Chlamydomonas reinhardtii CHLRE_02g081050v5 (Flagellar associated protein)

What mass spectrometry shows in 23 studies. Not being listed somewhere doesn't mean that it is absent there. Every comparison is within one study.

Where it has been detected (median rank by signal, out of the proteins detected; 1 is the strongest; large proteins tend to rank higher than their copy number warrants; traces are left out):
cultured cells	#140 of 2300 (15 studies, middle half 100 to 170)

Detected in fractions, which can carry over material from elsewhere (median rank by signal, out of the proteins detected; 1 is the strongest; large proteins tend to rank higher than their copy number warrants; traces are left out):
cilia	#5 of 1100 (1 study)
cultured cells, lipid droplets	#14 of 390 (1 study)
cultured cells, membranes	#41 of 1800 (1 study)
culture medium	#23 of 450 (1 study)
cultured cells, thylakoid membranes	#42 of 1300 (1 study)
cultured cells, thylakoids	#88 of 2200 (1 study)
cultured cells, extracellular vesicles	#98 of 1400 (1 study)
cultured cells, nucleus	#87 of 460 (1 study)
cultured cells, cilia	#120 of 820 (1 study)
cultured cells, mitochondria	#160 of 600 (1 study)

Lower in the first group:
very low CO2 (24 h) vs high CO2, in wild type — Chlamydomonas reinhardtii CC-4349 cells grown photoautotrophically — 1.8x (n=6)
very low CO2 (24 h) vs high CO2, in CP12 deletion mutant — Chlamydomonas reinhardtii CC-4349 cells grown photoautotrophically — 2.8x (n=6)